== Homo sapiens ATP-dependent RNA helicase DHX29 (DHX29) [Q7Z478] (entries 1 to 233 of 700) ==

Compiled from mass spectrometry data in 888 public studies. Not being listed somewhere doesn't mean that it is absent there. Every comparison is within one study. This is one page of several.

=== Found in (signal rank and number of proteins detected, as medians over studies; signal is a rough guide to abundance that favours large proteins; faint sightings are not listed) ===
  LM2 cells: #350 of 7400 (1 study)
  cervical squamous cell carcinoma cells: #330 of 6300 (1 study)
  MRC-5 cells (Homo sapiens with Simian adenovirus Y25 with Severe acute respiratory syndrome coronavirus 2): #370 of 5900 (1 study)
  A549 cells (Homo sapiens with Simian adenovirus Y25 with Severe acute respiratory syndrome coronavirus 2): #380 of 6400 (1 study)
  MDA-MB-231-LM2 cells: #420 of 5600 (1 study)
  foreskin fibroblasts: #520 of 7200 (1 study)
  RC-K8 cells: #580 of 7800 (1 study)
  fibroblasts (Homo sapiens with Human betaherpesvirus 5): #540 of 6900 (1 study)
  embryoid bodies: #570 of 7200 (1 study)
  MCF7 and T47D cells: #580 of 7400 (1 study)
  NCI-H1568 cells: #580 of 7200 (1 study)
  HFFF2 cells: #600 of 6700 (1 study)
  HFFF2 cells (Homo sapiens with Human betaherpesvirus 5): #620 of 6800 (1 study)
  D283 Med cells: #740 of 9600 (1 study)
  fibroblasts (Homo sapiens with Murine respirovirus): #670 of 7300 (1 study)
  NCI-H929 cells: #760 of 8500 (1 study)
  TIG-3 cells: #720 of 6700 (1 study)
  SCC13 cells: #590 of 4400 (1 study)
  SNU-C5 cells (Homo sapiens with Escherichia coli): #860 of 9100 (1 study)
  Panc 10.05 cells: #680 of 5500 (1 study)
  A549-hACE2 cells (Homo sapiens with Severe acute respiratory syndrome coronavirus 2): #780 of 6700 (1 study)
  NALM-6 cells: #860 of 8100 (1 study)
  OCI-Ly1 cells: #860 of 7900 (1 study)
  SK-BR-3 cells: #730 of 5600 (1 study)
  MRC-5 cells: #670 of 4700 (2 studies, 400 to 950)
  A549-hACE2 cells: #810 of 6700 (1 study)
  mesangial cells: #830 of 6800 (1 study)
  SNU-C5 cells: #900 of 8000 (1 study)
  MEL202 R625G-DEG cells: #910 of 7900 (1 study)
  urothelial cells (Homo sapiens with BK polyomavirus): #910 of 7500 (1 study)
  THP-1 macrophages (Homo sapiens with Vaccinia virus): #890 of 7200 (1 study)
  SCaBER cells: #780 of 5400 (1 study)
  HFFF-TERT fibroblasts (Homo sapiens with Human betaherpesvirus 5): #900 of 7000 (2 studies, 860 to 950)
  blood platelets: #670 of 3700 (2 studies, 410 to 920)
  urothelial cells: #950 of 7500 (1 study)
  ovarian clear cell carcinoma cells: #860 of 6100 (1 study)
  iPSC-derived neural cells: #1000 of 8300 (1 study)
  valve interstitial cells: #970 of 7600 (1 study)
  A549 cells (Homo sapiens with Human adenovirus C serotype 5): #830 of 5600 (1 study)
  GP2d cells: #910 of 6200 (1 study)
  iPSC-derived retinal pigment epithelium: #1000 of 7600 (1 study)
  SNU-423 cells: #960 of 6600 (1 study)
  RERF-LC-KJ cells: #690 of 3300 (1 study)
  renal proximal tubular epithelial cells (Homo sapiens with BK polyomavirus): #1000 of 7500 (1 study)
  renal proximal tubular epithelial cells: #1100 of 7500 (1 study)
  OKF6/TERT1 cells: #780 of 4100 (1 study)
  TEX cells: #1000 of 6800 (1 study)
  A549 cells (Homo sapiens with Influenza A virus): #1000 of 7100 (4 studies, 710 to 2800)
  GSC456 glioblastoma stem cells: #1000 of 7000 (1 study)
  kidney tubular epithelial cells: #1200 of 9200 (1 study)
  trophectoderm-like cells: #1200 of 8600 (1 study)
  pluripotent stem cells: #960 of 5600 (1 study)
  A549 cells (Homo sapiens with Influenza B virus): #950 of 5300 (1 study)
  KBM-7 cells: #1100 of 7500 (1 study)
  HFFF-TERT fibroblasts: #1100 of 6900 (2 studies, 1000 to 1300)
  SUM159PT cells: #1000 of 5600 (5 studies, 300 to 2700)
  cultured cancer cells: #1300 of 8300 (1 study)
  HFFF-TERT fibroblasts (Homo sapiens with Vaccinia virus): #1200 of 6900 (2 studies, 1000 to 1300)
  skeletal muscle myotubes: #810 of 3300 (1 study)
  retinal pigment epithelium: #1200 of 7100 (1 study)
  GAMG cells: #1200 of 7000 (2 studies, 990 to 1400)
  hTERT RPE-1 cells: #1200 of 7100 (3 studies, 500 to 2400)
  Flp-In 293 cells: #1300 of 7700 (1 study)
  CHME3 cells: #900 of 3800 (1 study)
  organotypic epidermis: #1200 of 6700 (1 study)
  NCI-H660 cells: #1500 of 9500 (1 study)
  1BR3-hTERT cells: #1300 of 7400 (1 study)
  mesenchymal stem cells: #1300 of 6900 (2 studies, 650 to 1900)
  fibroblasts (Homo sapiens with human cytomegalovirus): #1300 of 6600 (1 study)
  cultured breast cell line: #1300 of 6900 (1 study)
  Ewing sarcoma cells: #1300 of 7300 (1 study)
  N/TERT-1 keratinocytes: #1300 of 6900 (1 study)
  K029A cells: #1300 of 6600 (1 study)
  A549 cells (Homo sapiens with Severe acute respiratory syndrome coronavirus 2): #1100 of 4500 (3 studies, 680 to 1700)
  endothelial cells: #1100 of 4300 (1 study)
  LNCaP AI cells: #1300 of 6700 (1 study)
  glioblastoma cells: #1400 of 7200 (3 studies, 750 to 1900)
  bone marrow mesenchymal stem cells: #1200 of 5500 (2 studies, 820 to 1700)
  osteosarcoma cells: #1400 of 7100 (1 study)
  osteoblasts: #1400 of 7100 (1 study)
  naive pluripotent stem cells: #1100 of 4300 (1 study)
  HaCaT cells (Homo sapiens with Human alphaherpesvirus 1): #1300 of 5800 (1 study)
  T47D cells: #1300 of 5200 (6 studies, 360 to 2300)
  metastatic pancreatic ductal adenocarcinoma tumor: #1500 of 7000 (1 study)
  HFFF-TERT fibroblasts (Homo sapiens with human cytomegalovirus): #1300 of 5800 (1 study)
  A673 cells: #1400 of 5900 (2 studies, 1200 to 1500)
  synovial membrane: #1500 of 7000 (1 study)
  meibomian gland carcinoma cells: #1100 of 3800 (1 study)
  placenta barrier model: #1500 of 7000 (1 study)
  A-498 cells: #1500 of 7400 (1 study)
  PSN1 cells: #1700 of 8900 (1 study)
  293T cells (Homo sapiens with Severe acute respiratory syndrome coronavirus 2): #1600 of 7600 (1 study)
  BJ-5ta cells: #1500 of 6400 (1 study)
  HEK293 Flp-In cells: #1700 of 8400 (1 study)
  JJN-3 cells: #1700 of 8400 (1 study)
  pancreatic islets: #1300 of 4700 (3 studies, 1300 to 2000)
  luminal progenitor cells: #1400 of 5800 (1 study)
  germinal vesicle oocytes: #1400 of 6000 (1 study)
  stem cell-derived cerebral organoids: #1400 of 5600 (1 study)
  Hep3B2.1-7 cells: #1500 of 6600 (1 study)
  cancer cell lines: #1600 of 6900 (2 studies, 1300 to 2000)
  MIA PaCa-2 cells: #1500 of 6100 (9 studies, middle half 1400 to 1900)
  A549 cells: #1600 of 6300 (26 studies, middle half 940 to 2200)
  SW1990 cells: #1600 of 7000 (1 study)
  induced pluripotent stem cells: #1700 of 7300 (17 studies, middle half 1200 to 2500)
  KM12L4a cells: #1500 of 5600 (1 study)
  WM239A cells: #1700 of 7200 (1 study)
  SK-MEL-28 cells: #2000 of 11000 (1 study)
  SiHa cells (Homo sapiens with Human papillomavirus type 16): #1200 of 3900 (1 study)
  1321N1 cells: #2100 of 11000 (1 study)
  giant cell tumor of bone cells: #1700 of 7000 (1 study)
  2-cell embryo: #1600 of 6100 (1 study)
  midbrain organoids: #1600 of 6300 (1 study)
  bladder cancer cell lines: #1500 of 4900 (1 study)
  Calu-3 cells (Homo sapiens with Severe acute respiratory syndrome coronavirus 2): #1800 of 7400 (3 studies, 1100 to 4200)
  SW1463 cells: #2000 of 8600 (1 study)
  LS180 cells: #2200 of 11000 (1 study)
  bone marrow stromal stem cells: #1300 of 3700 (1 study)
  SW480 and SW620 cells: #1300 of 3700 (1 study)
  KM12 cells: #1600 of 5500 (2 studies, 1100 to 2100)
  hepatic stellate cells: #1700 of 6400 (1 study)
  dermal microvascular endothelial cells: #1800 of 6700 (2 studies, 1500 to 2000)
  UPMM3 cells: #1200 of 3200 (1 study)
  DU145 cells: #1700 of 6200 (2 studies)
  iPSC-derived neuronal cells: #1900 of 7600 (1 study)
  Hs 578T cells: #1600 of 5600 (2 studies, 1400 to 1900)
  H9 embryonic stem cells: #1500 of 4600 (1 study)
  platelets: #1300 of 3300 (4 studies, 810 to 1600)
  A2780 cells: #1900 of 7300 (3 studies, 1500 to 3200)
  kidney tubulointerstitium: #1800 of 6800 (1 study)
  tumor pericytes: #1700 of 5600 (1 study)
  T-ALL cells: #1900 of 7500 (1 study)
  RKO cells: #1700 of 5600 (8 studies, middle half 1300 to 1900)
  lymphoma cell lines: #2100 of 9100 (1 study)
  RPMI-8226 cells: #1800 of 6200 (2 studies, 1300 to 2200)
  pancreatic cancer cells: #1900 of 7000 (2 studies, 1600 to 2200)
  induced neurons: #2000 of 7600 (3 studies, 1400 to 2800)
  ARPE-19 cells: #1800 of 6600 (2 studies, 950 to 2700)
  Mast97 cells: #2100 of 8700 (1 study)
  RT-112 cells: #1200 of 2600 (1 study)
  Caco-2 cells: #1600 of 5200 (5 studies, 680 to 2400)
  LS1034 cells: #2000 of 7900 (1 study)
  lentoid bodies: #2100 of 8700 (1 study)
  patient-derived tumoroids: #1900 of 6600 (1 study)
  Flp-In T-REx 293 cells: #2100 of 8300 (1 study)
  liver sinusoidal endothelial cells: #1900 of 6800 (1 study)
  HAP1 cells: #1900 of 7100 (11 studies, middle half 920 to 2800)
  embryonic stem cells: #2000 of 7200 (5 studies, 710 to 3800)
  esophagus: #1800 of 5800 (3 studies, 1600 to 3000)
  SaOS-2 cells: #1900 of 7000 (1 study)
  HaCaT cells: #1900 of 7100 (4 studies, 1300 to 2300)
  cancer-associated fibroblasts: #1900 of 6700 (2 studies, 920 to 2900)
  breast: #1800 of 5900 (1 study)
  LNCaP cells: #1800 of 6300 (5 studies, 1300 to 3600)
  testis: #1800 of 5700 (1 study)
  MDA-MB-231 cells: #1600 of 4800 (32 studies, middle half 1200 to 1800)
  astrocytes (Homo sapiens with Human immunodeficiency virus 1 with Severe acute respiratory syndrome coronavirus 2): #1800 of 5600 (1 study)
  pericytes: #1900 of 6500 (1 study)
  HUVEC-CS cells: #1800 of 5900 (1 study)
  tumor: #1900 of 6200 (1 study)
  pancreatic neuroendocrine neoplasm: #2000 of 7000 (1 study)
  NB1 cells: #2200 of 8300 (2 studies, 1400 to 3000)
  MD55A3 cells: #2100 of 7700 (1 study)
  mammary epithelial and breast cancer cell lines: #1600 of 4300 (1 study)
  MAST109 cells: #2200 of 8700 (1 study)
  KYSE-270 cells: #2200 of 8300 (1 study)
  oocytes: #1100 of 1900 (1 study)
  astrocytes (Homo sapiens with Severe acute respiratory syndrome coronavirus 2): #1800 of 5600 (1 study)
  BLM cells: #2100 of 7700 (1 study)
  HPAC cells: #1900 of 6100 (1 study)
  Ishikawa cells: #1800 of 5400 (2 studies, 970 to 2600)
  OVCAR-8 cells: #2000 of 6300 (2 studies, 1300 to 2600)
  Burkitt lymphoma tumor: #1700 of 4900 (1 study)
  BT-20 cells: #2200 of 8100 (1 study)
  SK-MEL-147 cells: #2200 of 8000 (1 study)
  TT cells: #2200 of 8100 (1 study)
  IGROV1 cells: #1800 of 5200 (1 study)
  Ewing sarcoma xenograft tumors (Homo sapiens with Mus musculus): #1900 of 5600 (1 study)
  gingival fibroblasts (Homo sapiens with Human alphaherpesvirus 1): #1800 of 5200 (1 study)
  HT-1080 cells: #2000 of 6200 (4 studies, 1300 to 2600)
  low-grade serous ovarian carcinoma cell lines: #1900 of 5500 (1 study)
  SW620 cells: #2100 of 6700 (4 studies, 420 to 3500)
  T24 cells: #1900 of 5700 (3 studies, 1300 to 2500)
  293T cells: #1800 of 5400 (2 studies, 1600 to 2100)
  ES-2 cells: #1800 of 4800 (1 study)
  MDA-MB-468 cells: #2000 of 6200 (4 studies, 740 to 2500)
  enteroids: #2000 of 6300 (1 study)
  KCNR cells: #2400 of 8700 (1 study)
  BxPC-3 cells: #1500 of 3400 (2 studies)
  OECM-1 cells: #2100 of 6700 (1 study)
  SK-N-BE(2) cells (Homo sapiens with Human alphaherpesvirus 3): #1900 of 5600 (1 study)
  ChiPS4 cells: #1600 of 3900 (1 study)
  MCF-7 cells: #2000 of 5900 (23 studies, middle half 1500 to 2700)
  OVSAHO cells: #1800 of 5000 (1 study)
  iPS cells: #1600 of 3800 (4 studies, 1400 to 2300)
  fibroblasts: #1900 of 5700 (6 studies, 690 to 2600)
  MFM223 and MDA-MB-231 cells: #2100 of 6900 (1 study)
  HPNE cells: #1800 of 4900 (1 study)
  A375 cells: #2000 of 6000 (12 studies, middle half 1600 to 2800)
  OE33 cells: #1700 of 4600 (2 studies, 1200 to 2300)
  HLE-B3 cells: #1800 of 4600 (1 study)
  HCT116 cells: #1900 of 5600 (30 studies, middle half 1600 to 2300)
  AsPC-1 cells: #1900 of 5300 (2 studies, 1600 to 2200)
  HFF-1 cells: #1900 of 5400 (3 studies, 1800 to 2900)
  THP-1 cells (Homo sapiens with Semliki Forest virus): #1800 of 4900 (1 study)
  KMS-34 cells: #1800 of 4700 (1 study)
  dermal lymphatic endothelial cells: #1800 of 4600 (1 study)
  iPSC-derived astrocytes (Homo sapiens with JC polyomavirus): #2300 of 7600 (1 study)
  NCI-H2030 cells: #2000 of 5600 (2 studies, 1600 to 2300)
  BT-549 cells: #2000 of 5900 (4 studies, 740 to 2100)
  T-REx-293 cells: #2200 of 7100 (2 studies, 1400 to 3100)
  bronchial epithelial cells (Homo sapiens with Severe acute respiratory syndrome-related coronavirus): #2000 of 5400 (1 study)
  NCI-H1975 cells: #2000 of 5500 (2 studies, 1800 to 2200)
  N/TERT keratinocytes: #1800 of 4700 (1 study)
  bone marrow mesenchymal stromal cells: #2000 of 5800 (1 study)
  H4 cells: #1900 of 5100 (1 study)
  OV81.2 cells: #2300 of 7200 (1 study)
  sperm: #2200 of 6800 (2 studies, 1200 to 3200)
  kidney cortex: #2100 of 6200 (1 study)
  EA.hy926 cells: #2400 of 7900 (2 studies)
  UM-UC-3 cells: #1700 of 4100 (2 studies, 1400 to 2000)
  HMC3 cells: #2400 of 8100 (2 studies, 1800 to 3000)
  KG-1 cells: #2100 of 6000 (1 study)
  Caco-2 cells (Homo sapiens with Severe acute respiratory syndrome coronavirus 2): #1900 of 5100 (4 studies, 1300 to 2900)
  K562 cells: #2200 of 6500 (18 studies, middle half 1600 to 2800)
  Huh7 cells (Homo sapiens with SARS coronavirus): #2200 of 6500 (1 study)
  HBEC3-KT cells: #1800 of 4600 (1 study)
  U1 cells (Homo sapiens with Human immunodeficiency virus 1): #2200 of 6400 (1 study)
  exocrine pancreas: #2100 of 5800 (2 studies, 1200 to 2900)
  U-87 MG cells: #2400 of 7900 (2 studies, 1900 to 2900)
  HCCLM3 cells: #2100 of 5800 (1 study)
  prefrontal cortex: #2500 of 8500 (1 study)
  pericytes (Homo sapiens with Human immunodeficiency virus 1 with Severe acute respiratory syndrome coronavirus 2): #2200 of 6500 (1 study)